# Bos taurus LUZP1 (Leucine zipper protein 1)

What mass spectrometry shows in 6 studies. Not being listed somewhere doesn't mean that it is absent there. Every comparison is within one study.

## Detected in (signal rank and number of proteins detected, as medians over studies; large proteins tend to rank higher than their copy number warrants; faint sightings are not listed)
• MDBK cells: no. 550 of 3100 (1 study)
• MDBK cells (Bos taurus with Caprine alphaherpesvirus 1): no. 580 of 3100 (1 study)
• blastocyst: no. 600 of 2200 (2 studies, 360 to 840)
• granulosa cells: no. 2400 of 4100 (1 study)
• testis: no. 2800 of 4400 (1 study)
• myoblasts: no. 3200 of 4800 (1 study)